MAP4 (Microtubule-associated protein), Gallus gallus [A0A1D5NW88]

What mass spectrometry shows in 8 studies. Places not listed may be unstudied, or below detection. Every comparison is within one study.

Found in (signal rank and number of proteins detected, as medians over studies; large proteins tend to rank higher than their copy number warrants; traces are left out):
- embryonic fibroblasts | no. 95 of 2300 (1 study)
- bursa of Fabricius (Gallus gallus with Reticuloendotheliosis virus) | no. 220 of 5600 (1 study)
- midbrain | no. 230 of 5800 (1 study)
- brain | no. 410 of 6300 (1 study)
- DT40 cells | no. 790 of 4100 (1 study)
- chondrogenic micromass culture | no. 1100 of 5900 (1 study)
- liver | no. 1500 of 5300 (1 study)

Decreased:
- chondrogenic micromass cultures from chicken embryonic limb bud chondroprogenitor cells | day 6 vs day 1 of chondrogenic culture | 1.6x (n=3)

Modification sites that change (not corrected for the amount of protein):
- S1005 phosphorylation (A0A1D5NW88): chicken embryos (blastoderm) | cold storage at 16 °C for 1 day vs fresh | 2.1x lower (n=3)
- S1005 phosphorylation (A0A1D5NW88): chicken embryos (blastoderm) | diapause (cold storage at 16 °C for about a week) vs fresh | 2.2x lower (n=3)
- S648 phosphorylation (A0A1D5NW88): chicken embryos (blastoderm) | 4 h incubation at 37.8 °C vs diapause | 1.4x lower (n=3)
- S767 phosphorylation (A0A1D5NW88): chicken embryos (blastoderm) | 4 h incubation at 37.8 °C vs diapause | 1.5x lower (n=3)
- T668+T669 phosphorylation (A0A1D5NW88): chicken embryos (blastoderm) | 4 h incubation at 37.8 °C vs diapause | 1.8x lower (n=3)